MBOAT7 (Uncharacterized protein) in Cavia porcellus [H0VLY6]

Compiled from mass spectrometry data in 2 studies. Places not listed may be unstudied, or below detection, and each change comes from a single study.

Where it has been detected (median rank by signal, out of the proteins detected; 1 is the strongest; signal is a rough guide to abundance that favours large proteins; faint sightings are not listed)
  retina | rank 2900 of 6600 (1 study)
  sclera | rank 4000 of 6100 (1 study)
  choroid | rank 4600 of 6700 (1 study)

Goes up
  left ventricle free wall of guinea pig hearts; aortic constriction plus isoproterenol heart failure vs sham control: 1.9× (n=4)